Ppp1r16a – Protein phosphatase 1 regulatory inhibitor subunit 16B in Rattus norvegicus

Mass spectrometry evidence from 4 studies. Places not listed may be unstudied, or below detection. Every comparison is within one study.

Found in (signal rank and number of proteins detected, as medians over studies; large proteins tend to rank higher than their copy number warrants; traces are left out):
* urine: no. 31 of 1900 (1 study)
* hippocampus: no. 5300 of 8500 (2 studies, 4700 to 5800)
* neurointermediate lobe of pituitary: no. 4800 of 7000 (1 study)